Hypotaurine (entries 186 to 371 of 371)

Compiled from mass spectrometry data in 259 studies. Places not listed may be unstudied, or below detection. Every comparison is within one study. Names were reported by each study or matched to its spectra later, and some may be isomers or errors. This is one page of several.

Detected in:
- HY19636 cells (Mus musculus) | 1 study
- MEL cells (Mus musculus) | 1 study
- erythroid progenitor cells (Mus musculus) | 1 study
- small intestine (Mus musculus) | 1 study
- colon mucosa (Mus musculus) | 1 study
- extraocular muscle (Mus musculus) | 1 study
- quadriceps muscle (Mus musculus) | 1 study
- CAR-T cells (Mus musculus) | 1 study
- CD8 CAR-T cells (Mus musculus) | 1 study
- stomach contents (Mus musculus) | 1 study
- proximal small intestine contents (Mus musculus) | 1 study
- mid small intestine contents (Mus musculus) | 1 study
- distal small intestine contents (Mus musculus) | 1 study
- white adipose tissue (Mus musculus) | 1 study
- brain (Mus musculus) | 1 study
- bone marrow-derived macrophages (Mus musculus with Escherichia coli) | 1 study
- Pfa1 cells (Mus musculus) | 1 study
- cerebral cortex (Mus musculus) | 1 study
- extensor digitorum longus muscle (Mus musculus) | 1 study
- soleus muscle (Mus musculus) | 1 study
- lung tumor-derived cell lines (Mus musculus) | 1 study
- MPNST cell lines (Mus musculus) | 1 study
- 3T3-L1 cells (Mus musculus) | 1 study
- HY15549 cells (Mus musculus) | 1 study
- natural killer cells (Mus musculus) | 1 study
- astrocytes (Mus musculus) | 1 study
- portal vein plasma (Mus musculus) | 1 study
- small cell lung cancer cells (Mus musculus) | 1 study
- skeletal muscle (Oryctolagus cuniculus) | 1 study
- cultured cells (Prochlorococcus marinus) | 1 study
- cultured cells (Prochlorococcus marinus with Prochlorococcus phage P-SSP7) | 1 study
- cortex (Rattus norvegicus) | 1 study
- hypothalamus (Rattus norvegicus) | 1 study
- gastrocnemius muscle (Rattus norvegicus) | 1 study
- skeletal muscle (vastus lateralis) (Rattus norvegicus) | 1 study
- kidney (Rattus norvegicus) | 1 study
- adrenal gland (Rattus norvegicus) | 1 study
- colon (Rattus norvegicus) | 1 study
- spleen (Rattus norvegicus) | 1 study
- ovary (Rattus norvegicus) | 1 study
- small intestine (Rattus norvegicus) | 1 study
- brown adipose tissue (Rattus norvegicus) | 1 study
- white adipose tissue (Rattus norvegicus) | 1 study
- vena cava (Rattus norvegicus) | 1 study
- cerebral cortex (Rattus norvegicus) | 1 study
- cultured cells (Saccharomyces cerevisiae) | 1 study
- edible part (Solanum lycopersicum) | 1 study
- edible part (Solanum tuberosum) | 1 study
- liver (Sus scrofa) | 1 study
- cultured cells (Trypanosoma brucei brucei) | 1 study
- tadpole (Xenopus tropicalis) | 1 study
- whole tadpole (Xenopus tropicalis) | 1 study
- edible part (Zea mays) | 1 study
- small intestine contents (microbial community with Mus musculus) | 1 study
- cecal contents (microbial community with Mus musculus) | 1 study
- feces (microbial community with Homo sapiens) | 1 study
- seawater (microbial community) | 1 study
- cultured cells (microbial community) | 1 study
- oceanic water column (microbial community) | 1 study

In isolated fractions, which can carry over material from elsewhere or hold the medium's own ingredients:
- cultured cells, culture medium (Acutalibacter muris) | 1 study
- cultured cells, culture medium (Akkermansia muciniphila) | 1 study
- leaf, apoplastic fluid (Arabidopsis thaliana) | 1 study
- cultured cells, culture medium (Bacteroides caecimuris) | 1 study
- cultured cells, culture medium (Bifidobacterium animalis) | 1 study
- cultured cells, culture medium (Blautia coccoides) | 1 study
- cultured cells, culture medium (Clostridium innocuum) | 1 study
- cultured cells, culture medium (Enterocloster clostridioformis) | 1 study
- cultured cells, culture medium (Enterococcus faecalis) | 1 study
- cultured cells, culture medium (Flavonifractor plautii) | 1 study
- lymphoblastoid cell lines, culture medium (Homo sapiens) | 1 study
- cultured cells, culture medium (Limosilactobacillus reuteri) | 1 study
- cultured cells, culture medium (Muribaculum intestinale) | 1 study
- heart interstitial fluid, interstitial fluid (Mus musculus) | 1 study
- kidney interstitial fluid, interstitial fluid (Mus musculus) | 1 study
- liver interstitial fluid, interstitial fluid (Mus musculus) | 1 study
- lung interstitial fluid, interstitial fluid (Mus musculus) | 1 study
- mesenchymal stem cells, cytosol (Mus musculus) | 1 study
- mesenchymal stem cells, mitochondria (Mus musculus) | 1 study
- cultured cells, culture medium (Turicimonas muris) | 1 study
- surface seawater, particulate matter (microbial community) | 1 study

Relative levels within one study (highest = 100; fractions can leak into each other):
- Mus musculus: hippocampus 100, basal ganglia 55, cerebral cortex 46, thalamus 37, down to midbrain 17

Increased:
- dimethyl-α-KG vs none, Idh3b siRNA, day 7 of differentiation — mouse 3T3-L1 cells — 1.6× (n=3)
- 786-M1A ccRCC cells vs HK2 renal epithelial cells — human 786-M1A clear cell renal carcinoma metastatic cells cultured in Plasmax with 2.5% FBS vs human HK2 renal proximal tubule epithelial cells cultured in Plasmax with 2.5% FBS — 1.9× (n=12)
- 786-O ccRCC cells vs HK2 renal epithelial cells — human 786-O clear cell renal carcinoma cells cultured in Plasmax with 2.5% FBS vs human HK2 renal proximal tubule epithelial cells cultured in Plasmax with 2.5% FBS — 2.6× (n=12)
- Dp16 vs wild type — plasma of adult mice — 4.8× (n=10)
- Dp16-2xIfnrs vs wild type — plasma of adult mice — 4.8× (n=10)
- ad libitum vs isocaloric feeding, both non-cachectic C26 — serum of adult male CD2F1 mice bearing C26 colon carcinoma tumors — 3.1× (n=10)
- Th17 conditions vs no added cytokines, wild type — in vitro differentiated CD4+ T cells from wild-type C57BL/6 mice — 1.8× (n=3)
- DSS colitis (1.5% DSS for 5 days) vs control — cecal contents of C57BL/6 mice — 1.9× (n=5)
- 9 Gy irradiation vs not irradiated, both after saline infusion — colon of mice — 5.1× (n=4)
- 11 Gy irradiation vs not irradiated, both after saline infusion — colon of mice — 5.3× (n=4)
- intestinal epithelium-specific TIGAR knockout vs wild type, both with DSS — colon tissue of TIGAR-floxed mice — 1.8× (n=3)
- 4 °C vs -1 °C, both at salinity 32 — axenic cultures of the sea-ice diatom Nitzschia lecointei — 6.7× (n=3)
- 4 °C vs -1 °C, both at salinity 41 — axenic cultures of the sea-ice diatom Nitzschia lecointei — 8.3× (n=3)
- Enterocloster clostridioformis culture vs uninoculated medium — culture supernatant of Enterocloster clostridioformis grown anaerobically in modified BHI broth vs uninoculated modified BHI broth processed like culture supernatants — 2× (n=4)
- high-dose P-SSP7 infection vs no virus, 36 h — non-axenic Prochlorococcus MED4 cultures with associated heterotrophic bacteria — 4.8× (n=3)
- high-dose P-SSP7 infection vs no virus, 48 h — non-axenic Prochlorococcus MED4 cultures with associated heterotrophic bacteria — 4.1× (n=3)
- SHIN1 plus inosine vs SHIN1 alone (48 h) — lineage-depleted erythroid progenitor cells from E14.5 mouse fetal liver, expanded in culture — 3.3× (n=3)
- CHCHD10 S55L mutant vs wild type at 225 days — heart tissue of mice — 2× (n=5)
- SNAT2 knockout (no doxycycline) vs SNAT2 re-expressed (doxycycline) — mouse HY15549 iSNAT2 KPC pancreatic cancer cells (endogenous Slc38a2 deleted, dox-inducible human SLC38A2) — 4.2× (n=5)
- DON vs untreated — HY19636 mouse pancreatic ductal adenocarcinoma cells — 1.9× (n=3)
- DRP-104 vs untreated — HY19636 mouse pancreatic ductal adenocarcinoma cells — 2× (n=3)
- fragile X syndrome vs isogenic control — human iPSC-derived forebrain excitatory neurons after 4 weeks of maturation — 2.8× (n=3)
- 100 nM folic acid vs 2,000 nM folic acid (6 days) — human K562 cells cultured in RPMI — 4.9× (n=4)
- TRACK transgenic vs wild type, both on regular chow — kidney cortex of adult male C57BL/6 mice — 2.5× (n=4)
- olaparib-resistant (T320) vs drug-naive parental, both off drug — human Kuramochi ovarian cancer cells adapted to 320 uM olaparib vs human Kuramochi ovarian cancer cells, drug-naive parental — 13× (n=3)
- CID661578 (10 µM, 24 h) vs DMSO — whole 5 dpf zebrafish larvae (pools of 10) — 2.3× (n=6)
- intrahepatic cholangiocarcinoma tumor vs surrounding non-tumor tissue — liver tissue of patients with intrahepatic cholangiocarcinoma — 2.9× (n=6)
- intermittent fasting vs ad libitum feeding, in wild-type mice — liver of adult mice — 2.3× (n=4)
- ozone (2 ppm, 3 h) vs room air in db/db mice — lungs of 10-week-old female db/db mice — 2× (n=8)
- 100 nM folic acid for 4 days vs 2,000 nM folic acid — mouse erythroleukemia (MEL) cells in culture — 2.5× (n=4)
- 100 nM folic acid for 6 days vs 2,000 nM folic acid — mouse erythroleukemia (MEL) cells in culture — 2.6× (n=3)
- 100 nM folic acid for 8 days vs 2,000 nM folic acid — mouse erythroleukemia (MEL) cells in culture — 2.8× (n=3)
- BCS vs vehicle — human NALM6 leukemia cells — 1.6× (n=3)
- severe vs mild COVID-19 — neutrophils isolated from human blood — 2.2× (n=26)
- streptozotocin-induced hyperglycemia vs vehicle control — retinas of postnatal day 10 C57BL/6J mice — 4.3× (n=6)
- type 2 diabetes vs healthy controls — unstimulated whole saliva of adult humans — 1.5× (n=30)
- BCS vs vehicle — human SEM leukemia cells — 1.6× (n=3)

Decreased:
- MDI differentiation day 2 vs undifferentiated — mouse 3T3-L1 cells — 2.3× (n=3)
- MDI differentiation day 4 vs undifferentiated — mouse 3T3-L1 cells — 2× (n=3)
- MDI differentiation day 8 vs undifferentiated — mouse 3T3-L1 cells — 2.4× (n=3)
- day 7 of differentiation vs day 0, control siRNA — mouse 3T3-L1 cells — 2.2× (n=3)
- enteral nutrition diet vs omnivore diet, day 5 — blood plasma of healthy adult volunteers — 1.8× (n=9)
- ozone vs air exposure, both on normal drinking water — serum of adult male C57BL/6J mice — 2.4× (n=8)
- ozone vs air exposure, both on antibiotic-treated water — serum of adult male C57BL/6J mice — 1.6× (n=7)
- Plasmodium falciparum malaria vs before infection — serum of children — 1.7× (n=99)
- high-fat high-sugar diet vs chow diet control — peripheral blood serum of aged male cynomolgus macaques — 750× (n=3)
- TgLC vs TgL mice after tamoxifen, both fed — serum of adult mice — 5.8× (n=4)
- fasted vs fed in TgL mice after tamoxifen — serum of adult mice — 2.9× (n=4)
- STZ plus high-fat diet (STAM) vs control at 7 weeks of age — serum of male C57BL/6 STAM-model mice at 7 weeks of age — 1.7× (n=5)
- LPS priming and ATP stimulation vs untreated — bone marrow-derived macrophages from mice, cultured with L929-conditioned medium — 29× (n=4)
- killed Citrobacter rodentium (4 h) vs untreated — bone marrow-derived macrophages from mice — 1.9× (n=4)
- Aldh7a1 knockout vs wild type — brain of 15-17 week old mice — 2.6× (n=3)
- PTEN, TP53 and NF1 knockout vs wild type, all 4 months old — human iPSC-derived brain organoids — 3× (n=5)
- bleomycin (1 week) vs saline — bronchoalveolar lavage fluid of adult male C57BL/6 mice — 4.1× (n=6)
- bleomycin (2 weeks) vs saline — bronchoalveolar lavage fluid of adult male C57BL/6 mice — 3.4× (n=6)
- TAC (2 weeks) vs sham operation — brown adipose tissue of adult male mice — 3.8× (n=5)
- MCJ knockout vs wild type — CD8 CAR-T cells generated in vitro from mouse lymph node and spleen T cells — 2.8× (n=3)
- G6pd knockout vs G6pd control — activated splenic naive CD8+ T cells from male C57BL/6J mice, cultured with anti-CD3, anti-CD28 and IL-2 for 24 h — 22× (n=3)
- Pgd knockout vs Pgd flox/flox control — activated splenic CD8+ T cells from mice, cultured 24 h with anti-CD3, anti-CD28 and IL-2 — 2.8× (n=3)
- amoxicillin vs vehicle — luminal contents of the cecum of C57BL/6 mice — 2.3× (n=6)
- fiber-rich vs fiber-free diet, both germ-free — cecal contents of germ-free BALB/c mice — 2.8× (n=4)
- 14SM colonization vs germ-free, both on fiber-free diet — cecal contents of BALB/c mice colonized with a 14-member synthetic human gut microbiota vs cecal contents of germ-free BALB/c mice — 17× (n=4)
- 14SM colonization vs germ-free, both on fiber-rich diet — cecal contents of BALB/c mice colonized with a 14-member synthetic human gut microbiota vs cecal contents of germ-free BALB/c mice — 3.1× (n=4)
- 16 weeks vs 3 weeks old — cerebellum of male and female C57BL/6NCrl mice — 6× (n=16)
- 59 weeks vs 16 weeks old — cerebellum of male and female C57BL/6NCrl mice — 2.2× (n=16)
- 16 weeks vs 3 weeks old — cerebral cortex of male and female C57BL/6NCrl mice — 4× (n=16)
- 59 weeks vs 16 weeks old — cerebral cortex of male and female C57BL/6NCrl mice — 1.7× (n=16)
- post-stroke depression model vs sham operation — brain cortex of rats — 2.2× (n=6)
- MIPS15 (1 µM, 5 h) vs DMSO — cultured bloodstream-form Trypanosoma brucei brucei strain 427 cells — 1.5× (n=4)
- SHIN1 (48 h) vs vehicle — lineage-depleted erythroid progenitor cells from E14.5 mouse fetal liver, expanded in culture — 3.3× (n=3)
- Escherichia coli colonization vs germ-free — feces of germ-free C57BL/6 mice — 3× (n=3)
- 8 weeks of endurance training vs sedentary control — gastrocnemius muscle of adult male F344 rats — 1.6× (n=5)
- 7 days hindlimb immobilization vs control — gastrocnemius muscle of 11-week-old male C57BL/6J mice — 1.6× (n=4)
- 48 h fasting vs control — gastrocnemius muscle of 4-month-old male C57BL/6J mice — 1.9× (n=4)
- 11-day hindlimb immobilization vs control — gastrocnemius muscle of 4-month-old male FoxO1,3,4flox/flox mice — 1.6× (n=4)
- human amylin transgenic (HIP) vs wild type — heart tissue of 1-year-old rats — 1.7× (n=8)
- sorafenib (30 mg/kg, two weeks) vs vehicle — heart tissue of FVB/N mice — 2.6× (n=10)
- 8 weeks of endurance training vs sedentary control — heart of young adult male F344 rats — 1.7× (n=5)
- oral contraceptives vs saline — hippocampus of adult female Sprague-Dawley rats — 2.4× (n=8)
- nicotine plus oral contraceptives vs nicotine alone — hippocampus of adult female Sprague-Dawley rats — 2.9× (n=8)
- Dars2 knockout vs control, both Dars2 fl/fl mice given tamoxifen — intestinal epithelial cells from the proximal small intestine of adult Dars2 fl/fl mice — 2.3× (n=8)
- FDX2 loss (doxycycline withdrawal for 5 days) vs FDX2 expressed (with doxycycline) — human JHOC5 ovarian cancer cells with doxycycline-inducible FDX2 knockout — 2× (n=4)
- severe hyperglycemia (streptozotocin diabetes, standard insulin) vs non-diabetic control — kidney cortex of male Sprague Dawley rats — 1.6× (n=12)
- olaparib (320 uM, 24 h) vs untreated, in resistant cells — human Kuramochi ovarian cancer cells adapted to 320 uM olaparib — 2.6× (n=3)
- raga-1 RNAi vs empty vector RNAi, in RSP-6 overexpressing animals — L1 larvae of Caenorhabditis elegans overexpressing RSP-6 — 1.5× (n=3)
- human amylin transgenic (HIP) vs wild type — liver of 1-year-old rats — 4.2× (n=10)
- iron dextran infusion vs saline infusion, without irradiation — liver of adult mice — 1.5× (n=4)
- daytime feeding vs night feeding, collected at ZT23 — liver of adult male C57BL/6 mice — 4.3× (n=3)
- high-fat diet vs normal chow diet — liver of adult male and female C57BL/6J mice — 4.9× (n=39)
- ischemic acute kidney injury (24 h) vs sham surgery (24 h) — lung of adult male C57BL/6 mice — 2.3× (n=10)
- ischemic acute kidney injury (7 days) vs sham surgery (7 days) — lung of adult male C57BL/6 mice — 1.8× (n=6)
- fluid shear stress (10 pulses) vs unsheared suspension control — human MDA-MB-231 breast cancer cells — 3.3× (n=4)
- 100 nM folic acid for 1 day vs 2,000 nM folic acid — mouse erythroleukemia (MEL) cells in culture — 2.4× (n=4)
- BCS vs vehicle — human NALM6 leukemia cells — 1.7× (n=3)
- chemoresistant NCI/ADR-RES vs chemosensitive parental OVCAR-8 cells — human NCI/ADR-RES cancer cells vs human OVCAR-8 ovarian cancer cells — 2× (n=4)
- MITOx30 (25 µM, 12 h) vs vehicle — human NCI/ADR-RES cancer cells — 1.8× (n=4)
- melanized pupae vs red-eye pupae — whole pupae of the alfalfa leafcutting bee Megachile rotundata — 2.9× (n=20)
- Berkeley sickle cell disease model vs wild type — spleen of aged C57BL/6 mice — 2.6× (n=8)
- HbbTh3/+ beta-thalassemia model vs wild type — spleen of aged C57BL/6 mice — 2.3× (n=9)
- SCAP knockout vs wild type, anti-CD40 24 h — splenic B cells isolated from mice — 2× (n=4)
- AP20187 24 h vs vehicle, wild-type ATF4 — human U2OS osteosarcoma cells with AP20187-dimerizable PERK — 1.6× (n=3)
- fasting for 4 hours vs fed ad libitum — whole Caenorhabditis elegans worms — 2.7× (n=3)

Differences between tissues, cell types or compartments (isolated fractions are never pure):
- cerebellum vs cerebral cortex, both 16 weeks old — Mus musculus — 1.7× lower (n=16)
- liver vs heart — Mus musculus — 1.5× lower (n=8)
- tumor interstitial fluid vs plasma — Mus musculus — 7.7× higher (n=14)